Title: Rattus norvegicus Mt-nd2 (NADH-ubiquinone oxidoreductase chain 2)

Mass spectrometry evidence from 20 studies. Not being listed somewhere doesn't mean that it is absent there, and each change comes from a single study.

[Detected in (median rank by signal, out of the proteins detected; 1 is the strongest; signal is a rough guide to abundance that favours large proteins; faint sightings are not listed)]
* heart: rank 810 of 3400 (4 studies, 340 to 900)
* INS-1E cells: rank 1700 of 10000 (1 study)
* heart left ventricle: rank 1100 of 3100 (2 studies, 430 to 1700)
* cochlea: rank 970 of 2000 (1 study)
* primary hepatocytes: rank 1000 of 2200 (1 study)
* liver: rank 1400 of 3700 (5 studies, 970 to 1800)
* lateral septum: rank 2000 of 3800 (1 study)
* cardiomyocyte-neuron co-culture: rank 1700 of 2500 (1 study)
* kidney: rank 3100 of 7600 (2 studies, 2500 to 3700)
* brain: rank 2100 of 3200 (1 study)
* INS-1 cells: rank 2900 of 5000 (1 study)
* cortical neurons: rank 3100 of 4700 (1 study)

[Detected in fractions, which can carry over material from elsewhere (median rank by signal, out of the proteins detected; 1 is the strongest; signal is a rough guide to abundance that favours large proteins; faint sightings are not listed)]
* INS-1E cells, nucleus: rank 410 of 9300 (1 study)
* INS-1E cells, membranes: rank 1200 of 9300 (1 study)
* liver, microsomes: rank 1500 of 5400 (1 study)

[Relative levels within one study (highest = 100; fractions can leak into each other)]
* fractions of INS-1E cells: nucleus 100, membranes 15, whole 12, cytoplasm 2

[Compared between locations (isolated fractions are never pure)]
* cytoplasm vs total lysate — Rattus norvegicus INS-1E cells — 9-fold lower (n=3)
* nucleus vs total lysate — Rattus norvegicus INS-1E cells — 8.2-fold higher (n=3)